== METTL3 knockdown versus control shRNA: whole-cell proteome of cultured human cells ==

Cultured human cells carrying shRNAs against METTL3, two different hairpins combined, were compared with cells carrying a scrambled control shRNA. METTL3 is the catalytic subunit of the N6-methyladenosine writer complex and forms a stable heterodimer with METTL14.

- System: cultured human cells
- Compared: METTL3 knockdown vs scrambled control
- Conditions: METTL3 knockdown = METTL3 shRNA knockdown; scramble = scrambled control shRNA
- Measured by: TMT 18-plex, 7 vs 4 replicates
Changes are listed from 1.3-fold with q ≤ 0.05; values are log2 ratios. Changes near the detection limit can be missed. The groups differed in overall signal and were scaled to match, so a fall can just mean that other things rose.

Of 6826 proteins compared, none was higher and 1 lower in “METTL3 knockdown” than in “scramble”.

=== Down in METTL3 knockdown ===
METTL14 (N(6)-adenosine-methyltransferase non-catalytic subunit METTL14) [Q9HCE5]: -3.0.

METTL14 falls sharply when METTL3 is knocked down, consistent with METTL14 depending on its partner for stability.